**PF3D7_1019700 Uncharacterized protein in Plasmodium falciparum**

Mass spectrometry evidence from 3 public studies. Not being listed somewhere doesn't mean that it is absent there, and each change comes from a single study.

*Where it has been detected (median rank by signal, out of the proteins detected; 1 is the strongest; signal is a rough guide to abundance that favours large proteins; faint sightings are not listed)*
  gametocytes	rank 2300 of 4300 (1 study)
  cultured cells	rank 2600 of 3900 (2 studies, 2500 to 2800)

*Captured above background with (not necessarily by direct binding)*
  GFP-trap pull-downs from nuclear extract of mixed-stage asexual Plasmodium falciparum 3D7 parasites; PHD2-GFP pull-down vs control beads: 57× (n=4)
  GFP-trap pull-downs from nuclear extract of mixed-stage asexual Plasmodium falciparum 3D7 parasites; BDP1-GFP pull-down vs control beads: 3.5× (n=4)
  GFP-trap pull-downs from nuclear extract of mixed-stage asexual Plasmodium falciparum 3D7 parasites; PF3D7_0306100-GFP pull-down vs control beads: 8.9× (n=4)
  GFP-trap pull-downs from nuclear extract of mixed-stage asexual Plasmodium falciparum 3D7 parasites; PF3D7_1225200-GFP pull-down vs control beads: 4.3× (n=4)